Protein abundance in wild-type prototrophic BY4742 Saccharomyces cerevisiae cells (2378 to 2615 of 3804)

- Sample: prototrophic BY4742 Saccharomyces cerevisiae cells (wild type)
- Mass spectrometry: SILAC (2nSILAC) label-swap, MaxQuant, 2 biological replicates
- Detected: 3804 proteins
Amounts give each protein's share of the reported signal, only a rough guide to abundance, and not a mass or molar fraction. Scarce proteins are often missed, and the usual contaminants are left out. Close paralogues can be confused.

- BMT5, 25S rRNA (uridine(2634)-N(3))-methyltransferase | 9.7 ppm
- SGF73, SAGA complex subunit SGF73 | 9.7 ppm
- RAM2, Protein farnesyltransferase/geranylgeranyltransferase type-1 subunit alpha | 9.7 ppm
- YGL159W, Uncharacterized protein YGL159W | 9.7 ppm
- PCF11, Protein PCF11 | 9.7 ppm
- PIH1, Protein interacting with Hsp90 1 | 9.7 ppm
- SYG1, Protein SYG1 | 9.6 ppm
- VPH2, Vacuolar ATPase assembly integral membrane protein VPH2 | 9.6 ppm
- YPR114W, Uncharacterized TLC domain-containing protein YPR114W | 9.6 ppm
- ULP1, Ubiquitin-like-specific protease 1 | 9.5 ppm
- NAT3, N-terminal acetyltransferase B complex catalytic subunit NAT3 | 9.5 ppm
- ARF3, ADP-ribosylation factor 3 | 9.5 ppm
- FLC3, Putative flavin carrier protein 3 | 9.5 ppm
- CSM2, Chromosome segregation in meiosis protein 2 | 9.5 ppm
- DBF2, Cell cycle protein kinase DBF2 | 9.5 ppm
- YGL140C, Uncharacterized membrane protein YGL140C | 9.4 ppm
- PEX5, Peroxisomal targeting signal receptor | 9.4 ppm
- GPI17, GPI transamidase component GPI17 | 9.4 ppm
- YHR122W, MIP18 family protein YHR122W | 9.3 ppm
- MPM1, Mitochondrial peculiar membrane protein 1 | 9.3 ppm
- AVT7, Vacuolar amino acid transporter 7 | 9.3 ppm
- IES5, Ino eighty subunit 5 | 9.3 ppm
- TRX3, Thioredoxin-3, mitochondrial | 9.3 ppm
- YPD1, Phosphorelay intermediate protein YPD1 | 9.3 ppm
- MAF1, Repressor of RNA polymerase III transcription MAF1 | 9.3 ppm
- SRB4, Mediator of RNA polymerase II transcription subunit 17 | 9.3 ppm
- CCL1, Cyclin CCL1 | 9.2 ppm
- MSW1, Tryptophan--tRNA ligase, mitochondrial | 9.2 ppm
- VPS28, Vacuolar protein sorting-associated protein 28 | 9.2 ppm
- MGA2, Protein MGA2 | 9.2 ppm
- SDH5, Succinate dehydrogenase assembly factor 2, mitochondrial | 9.2 ppm
- RBA50, RNA polymerase II-associated protein RBA50 | 9.2 ppm
- RBK1, Ribokinase | 9.2 ppm
- KAP120, Importin beta-like protein KAP120 | 9.2 ppm
- GCN2, eIF-2-alpha kinase GCN2 | 9.2 ppm
- RCF1, Respiratory supercomplex factor 1, mitochondrial | 9.2 ppm
- YSP2, Membrane-anchored lipid-binding protein YSP2 | 9.2 ppm
- GNA1, Glucosamine 6-phosphate N-acetyltransferase | 9.2 ppm
- CNM67, Chaotic nuclear migration protein 67 | 9.2 ppm
- YBR126W-A, Uncharacterized protein YBR126W-A | 9.2 ppm
- DSD1, D-serine dehydratase | 9.2 ppm
- YDR248C, Probable gluconokinase | 9.2 ppm
- RPL9B, Large ribosomal subunit protein uL6B | 9.1 ppm
- YJR096W, Uncharacterized oxidoreductase YJR096W | 9.1 ppm
- CYK3, Cytokinesis protein 3 | 9.1 ppm
- YAP1802, Clathrin coat assembly protein AP180B | 9.1 ppm
- INN1, Ingression protein 1 | 9.1 ppm
- SCS3, Acyl-coenzyme A diphosphatase SCS3 | 9.1 ppm
- DPH6, Diphthine--ammonia ligase | 9.1 ppm
- SMC2, Structural maintenance of chromosomes protein 2 | 9.1 ppm
- TRM2, tRNA (uracil(54)-C(5))-methyltransferase | 9 ppm
- PTI1, Protein PTI1 | 9 ppm
- SKG6, Protein SKG6 | 9 ppm
- ANY1, Scramblase ANY1 | 8.9 ppm
- SOK1, Protein SOK1 | 8.9 ppm
- DPH1, 2-(3-amino-3-carboxypropyl)histidine synthase subunit 1 | 8.9 ppm
- DUO1, DASH complex subunit DUO1 | 8.9 ppm
- YLR407W, Uncharacterized protein YLR407W | 8.9 ppm
- MED2, Mediator of RNA polymerase II transcription subunit 2 | 8.9 ppm
- UBX2, UBX domain-containing protein 2 | 8.9 ppm
- FUI1, Uridine permease | 8.9 ppm
- CBK1, Serine/threonine-protein kinase CBK1 | 8.8 ppm
- SIF2, SIR4-interacting protein SIF2 | 8.8 ppm
- MTR2, mRNA transport regulator MTR2 | 8.8 ppm
- RPL22B, Large ribosomal subunit protein eL22B | 8.8 ppm
- SEC2, Rab guanine nucleotide exchange factor SEC2 | 8.8 ppm
- PEP5, E3 ubiquitin-protein ligase PEP5 | 8.8 ppm
- CPT1, Cholinephosphotransferase 1 | 8.8 ppm
- DAM1, DASH complex subunit DAM1 | 8.8 ppm
- COG8, Conserved oligomeric Golgi complex subunit 8 | 8.8 ppm
- VSB1, Vacuolar basic amino acid transporter VSB1 | 8.8 ppm
- SMC4, Structural maintenance of chromosomes protein 4 | 8.8 ppm
- SUN4, Probable secreted beta-glucosidase SUN4 | 8.7 ppm
- ISC1, Inositol phosphosphingolipids phospholipase C | 8.7 ppm
- ARE1, Sterol O-acyltransferase 1 | 8.7 ppm
- PXP2, Peroxisomal protein 2 | 8.7 ppm
- VPS41, Vacuolar protein sorting-associated protein 41 | 8.7 ppm
- ACK1, Activator of C kinase protein 1 | 8.7 ppm
- GYP6, GTPase-activating protein GYP6 | 8.7 ppm
- SFK1, Protein SFK1 | 8.6 ppm
- KAP114, Importin subunit beta-5 | 8.6 ppm
- SWI1, SWI/SNF chromatin-remodeling complex subunit SWI1 | 8.6 ppm
- PDR15, ATP-dependent permease PDR15 | 8.6 ppm
- LIP2, Octanoyltransferase, mitochondrial | 8.6 ppm
- IES3, Ino eighty subunit 3 | 8.6 ppm
- YLR361C-A, Uncharacterized protein YLR361C-A | 8.6 ppm
- ATF1, Alcohol O-acetyltransferase 1 | 8.6 ppm
- DGK1, CTP-dependent diacylglycerol kinase 1 | 8.6 ppm
- MRP7, Large ribosomal subunit protein bL27m | 8.6 ppm
- REF2, RNA end formation protein 2 | 8.6 ppm
- MNS1, Endoplasmic reticulum mannosyl-oligosaccharide 1,2-alpha-mannosidase | 8.6 ppm
- PST1, Cell wall mannoprotein PST1 | 8.5 ppm
- PEP3, Vacuolar membrane protein PEP3 | 8.5 ppm
- YHR112C, Uncharacterized trans-sulfuration enzyme YHR112C | 8.5 ppm
- VTS1, RNA-binding protein VTS1 | 8.5 ppm
- RAD6, Ubiquitin-conjugating enzyme E2 2 | 8.5 ppm
- ACF2, Glucan endo-1,3-beta-D-glucosidase 2 | 8.5 ppm
- SNF12, Transcription regulatory protein SNF12 | 8.5 ppm
- DFG5, Mannan endo-1,6-alpha-mannosidase DFG5 | 8.5 ppm
- RCR1, Protein RCR1 | 8.4 ppm
- HSH155, U2 snRNP component HSH155 | 8.4 ppm
- AOS1, DNA damage tolerance protein RHC31 | 8.4 ppm
- NUR1, Nuclear rim protein 1 | 8.4 ppm
- YML082W, Putative cystathionine gamma-synthase YML082W | 8.4 ppm
- IMP2', Sugar utilization regulatory protein IMP2 | 8.4 ppm
- CFT1, Protein CFT1 | 8.4 ppm
- VPS60, Vacuolar protein-sorting-associated protein 60 | 8.4 ppm
- HSV2, SVP1-like protein 2 | 8.4 ppm
- SPC42, Spindle pole body component SPC42 | 8.4 ppm
- YKL075C, Uncharacterized protein YKL075C | 8.4 ppm
- RTR1, RNA polymerase II subunit B1 CTD phosphatase RTR1 | 8.3 ppm
- SSA4, Heat shock protein SSA4 | 8.3 ppm
- IML2, Inclusion body clearance protein IML2 | 8.3 ppm
- CTR1, Copper transport protein CTR1 | 8.3 ppm, detected in 1 of 2
- ADA2, SAGA complex subunit ADA2 | 8.3 ppm
- HSM3, DNA mismatch repair protein HSM3 | 8.3 ppm
- RRP42, Exosome complex component RRP42 | 8.3 ppm
- NUC1, Mitochondrial nuclease | 8.3 ppm
- ATP11, Protein ATP11, mitochondrial | 8.2 ppm
- SNX4, Sorting nexin-4 | 8.2 ppm
- BUL1, Ubiquitin ligase-binding protein BUL1 | 8.2 ppm
- SWC4, SWR1-complex protein 4 | 8.2 ppm
- VPS52, Vacuolar protein sorting-associated protein 52 | 8.1 ppm
- COG3, Conserved oligomeric Golgi complex subunit 3 | 8.1 ppm
- SND1, SRP-independent targeting protein 1 | 8.1 ppm
- RAD51, DNA repair protein RAD51 | 8.1 ppm
- TRS33, Trafficking protein particle complex subunit 33 | 8.1 ppm
- CAN1, Arginine permease CAN1 | 8.1 ppm
- CWC15, Pre-mRNA-splicing factor CWC15 | 8.1 ppm
- AFG3, Mitochondrial inner membrane m-AAA protease component YTA10 | 8.1 ppm
- BRE2, COMPASS component BRE2 | 8 ppm
- SCY1, Protein kinase-like protein SCY1 | 8 ppm
- MNL2, Putative endoplasmic reticulum mannosidase MNL2 | 8 ppm
- SRC1, Inner nuclear membrane protein SRC1 | 8 ppm
- IWR1, RNA polymerase II nuclear localization protein IWR1 | 8 ppm
- SET5, Histone-lysine N-methyltransferase SET5 | 8 ppm
- EAF3, Chromatin modification-related protein EAF3 | 8 ppm
- OCH1, Initiation-specific alpha-1,6-mannosyltransferase | 8 ppm
- HOS4, Protein HOS4 | 7.9 ppm
- RAD5, DNA repair protein RAD5 | 7.9 ppm
- SNT1, Probable DNA-binding protein SNT1 | 7.9 ppm
- SEC10, Exocyst complex component SEC10 | 7.9 ppm
- MOB2, CBK1 kinase activator protein MOB2 | 7.9 ppm
- UBP8, Ubiquitin carboxyl-terminal hydrolase 8 | 7.9 ppm
- SMD3, Small nuclear ribonucleoprotein Sm D3 | 7.9 ppm
- POS5, NADH kinase POS5, mitochondrial | 7.9 ppm
- MOD5, tRNA dimethylallyltransferase | 7.9 ppm
- SKN1, Beta-glucan synthesis-associated protein SKN1 | 7.9 ppm
- UBC6, Ubiquitin-conjugating enzyme E2 6 | 7.9 ppm
- YPK3, Serine/threonine-protein kinase YPK3 | 7.9 ppm
- MDH2, Malate dehydrogenase, cytoplasmic | 7.9 ppm
- ABD1, mRNA cap guanine-N(7) methyltransferase | 7.9 ppm
- MRH4, ATP-dependent RNA helicase MRH4, mitochondrial | 7.9 ppm
- HDA3, HDA1 complex subunit 3 | 7.9 ppm
- AAT1, Aspartate aminotransferase, mitochondrial | 7.8 ppm
- YBR225W, Uncharacterized protein YBR225W | 7.8 ppm
- NUP85, Nucleoporin NUP85 | 7.8 ppm
- HST2, NAD-dependent protein deacetylase HST2 | 7.8 ppm
- BUD16, Putative pyridoxal kinase BUD16 | 7.8 ppm
- MTC5, Maintenance of telomere capping protein 5 | 7.8 ppm
- SSL2, General transcription and DNA repair factor IIH helicase/translocase subunit XPB/SSL2 | 7.8 ppm
- ROM2, RHO1 GDP-GTP exchange protein 2 | 7.8 ppm
- SHE4, SWI5-dependent HO expression protein 4 | 7.7 ppm
- SCP1, Transgelin | 7.7 ppm
- NOC4, Nucleolar complex protein 4 | 7.7 ppm
- EPL1, Enhancer of polycomb-like protein 1 | 7.7 ppm
- ABZ1, Aminodeoxychorismate synthase | 7.7 ppm
- PRP11, Pre-mRNA-splicing factor PRP11 | 7.7 ppm
- PKH1, Serine/threonine-protein kinase PKH1 | 7.7 ppm
- SMC5, Structural maintenance of chromosomes protein 5 | 7.6 ppm
- VPS51, Vacuolar protein sorting-associated protein 51 | 7.6 ppm
- BSC6, Bypass of stop codon protein 6 | 7.6 ppm
- HSL7, Protein arginine N-methyltransferase HSL7 | 7.6 ppm
- YML037C, Uncharacterized protein YML037C | 7.6 ppm
- MTM1, Mitochondrial carrier protein MTM1 | 7.6 ppm
- FPK1, Flippase kinase 1 | 7.6 ppm
- PMC1, Calcium-transporting ATPase 2 | 7.6 ppm
- HSL1, Probable serine/threonine-protein kinase HSL1 | 7.6 ppm
- AIR2, Protein AIR2 | 7.6 ppm
- GPN3, GPN-loop GTPase 3 | 7.6 ppm
- RRT2, Diphthine methyltransferase | 7.6 ppm
- EXO70, Exocyst complex component EXO70 | 7.6 ppm
- CHK1, Serine/threonine-protein kinase CHK1 | 7.5 ppm
- RRD1, Serine/threonine-protein phosphatase 2A activator 1 | 7.5 ppm
- DUS1, tRNA-dihydrouridine(16/17) synthase [NAD(P)(+)] | 7.5 ppm
- YGR117C, Uncharacterized protein YGR117C | 7.5 ppm
- RAD3, General transcription and DNA repair factor IIH helicase subunit XPD/RAD3 | 7.5 ppm
- YKL023W, Uncharacterized protein YKL023W | 7.5 ppm
- AME1, Inner kinetochore subunit AME1 | 7.5 ppm
- UBP12, Ubiquitin carboxyl-terminal hydrolase 12 | 7.5 ppm
- RPH1, DNA damage-responsive transcriptional repressor RPH1 | 7.5 ppm
- COX20, Cytochrome c oxidase assembly protein COX20, mitochondrial | 7.5 ppm
- SPC1, Signal peptidase complex subunit 1 | 7.4 ppm
- GPB1, Guanine nucleotide-binding protein subunit beta 1 | 7.4 ppm
- TRM10, tRNA (guanine(9)-N1)-methyltransferase | 7.4 ppm
- IML1, Vacuolar membrane-associated protein IML1 | 7.4 ppm
- RHO4, GTP-binding protein RHO4 | 7.4 ppm
- IBA57, Iron-sulfur cluster assembly factor IBA57, mitochondrial | 7.4 ppm
- MTR3, Exosome complex component MTR3 | 7.4 ppm
- YAP1801, Clathrin coat assembly protein AP180A | 7.4 ppm
- MET18, DNA repair/transcription protein MET18/MMS19 | 7.4 ppm
- YNR040W, Uncharacterized protein YNR040W | 7.4 ppm
- MRP21, Small ribosomal subunit protein bS21m | 7.4 ppm
- EPT1, Choline/ethanolaminephosphotransferase 1 | 7.3 ppm
- LAS1, Protein LAS1 | 7.3 ppm, detected in 1 of 2
- KSP1, Serine/threonine-protein kinase KSP1 | 7.3 ppm
- YDL144C, Uncharacterized protein YDL144C | 7.3 ppm
- RNH203, Ribonuclease H2 subunit C | 7.3 ppm
- GAP1, General amino-acid permease GAP1 | 7.3 ppm
- SGF29, SAGA complex subunit SGF29 | 7.3 ppm
- UBX7, UBX domain-containing protein 7 | 7.3 ppm
- VPS68, Vacuolar protein sorting-associated protein 68 | 7.3 ppm
- MCD4, GPI ethanolamine phosphate transferase 1 | 7.2 ppm
- CAF40, Protein CAF40 | 7.2 ppm
- YSC84, Protein YSC84 | 7.2 ppm
- BIK1, Nuclear fusion protein BIK1 | 7.2 ppm
- PGC1, Phosphatidylglycerol phospholipase C | 7.2 ppm
- TIP20, Protein transport protein TIP20 | 7.1 ppm
- SNA3, Protein SNA3 | 7.1 ppm
- TLG1, t-SNARE affecting a late Golgi compartment protein 1 | 7.1 ppm
- OMA1, Mitochondrial metalloendopeptidase OMA1 | 7.1 ppm
- PFF1, Vacuolar membrane protease | 7.1 ppm
- IKI1, Elongator complex protein 5 | 7.1 ppm
- KIN4, Serine/threonine-protein kinase KIN4 | 7.1 ppm
- YJR142W, Uncharacterized protein YJR142W | 7.1 ppm
- PAN2, PAN2-PAN3 deadenylation complex catalytic subunit PAN2 | 7.1 ppm
- SSK2, MAP kinase kinase kinase SSK2 | 7 ppm
- ALG12, Dol-P-Man:Man(7)GlcNAc(2)-PP-Dol alpha-1,6-mannosyltransferase | 7 ppm
- YTH1, mRNA 3'-end-processing protein YTH1 | 7 ppm
- BNA7, Kynurenine formamidase | 7 ppm
- COQ1, Hexaprenyl pyrophosphate synthase, mitochondrial | 7 ppm
- MBP1, Transcription factor MBP1 | 7 ppm
- APL1, AP-2 complex subunit beta | 7 ppm
- AVT4, Vacuolar amino acid transporter 4 | 6.9 ppm
- YLR108C, BTB/POZ domain-containing protein YLR108C | 6.9 ppm
- PDR17, Phosphatidylinositol transfer protein PDR17 | 6.9 ppm
- RGA1, Rho-type GTPase-activating protein 1 | 6.9 ppm
- RPB9, DNA-directed RNA polymerase II subunit RPB9 | 6.9 ppm